== Charged multivesicular body protein 4B (CHMP4B), Canis lupus [E2RDX2] ==

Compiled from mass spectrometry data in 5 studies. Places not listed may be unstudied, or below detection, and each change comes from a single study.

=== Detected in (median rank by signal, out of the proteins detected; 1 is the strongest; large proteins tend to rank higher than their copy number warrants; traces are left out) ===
- SI-6 cells (Canis lupus familiaris with Influenza A virus)	no. 530 of 1300 (1 study)
- endothelial colony-forming cells	no. 1500 of 7200 (1 study)
- MDCK cells (Canis lupus familiaris with Influenza A virus)	no. 660 of 1300 (1 study)

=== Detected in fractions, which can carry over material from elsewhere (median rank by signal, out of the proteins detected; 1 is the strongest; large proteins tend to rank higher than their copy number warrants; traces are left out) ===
- dog uterine stromal cells, extracellular vesicles	no. 53 of 2200 (1 study)
- MDCK cells, extracellular vesicles	no. 110 of 780 (1 study)
- jejunum, mucus	no. 820 of 3500 (1 study)
- ileum, mucus	no. 830 of 3100 (1 study)
- distal colon, mucus	no. 890 of 3600 (1 study)